# Sus scrofa A0A480LDN1 (Macrophage-capping protein)

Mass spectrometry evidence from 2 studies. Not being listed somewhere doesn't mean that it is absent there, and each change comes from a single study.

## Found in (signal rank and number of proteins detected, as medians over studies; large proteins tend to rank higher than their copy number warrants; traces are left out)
vocal fold — #710 of 1600 (1 study)
small intestine submucosa — #860 of 1300 (1 study)
pituitary gland — #2100 of 6400 (1 study)